## Sus scrofa HPF1, Histone PARylation factor 1

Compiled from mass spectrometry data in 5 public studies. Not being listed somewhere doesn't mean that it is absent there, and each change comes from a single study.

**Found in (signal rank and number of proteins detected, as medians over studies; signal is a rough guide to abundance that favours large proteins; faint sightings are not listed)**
granulosa cells — rank 1600 of 3100 (1 study)
liver — rank 2500 of 5600 (1 study)
pancreas — rank 3300 of 6500 (2 studies, 3000 to 3600)
pancreatic ductal organoids — rank 4000 of 8300 (1 study)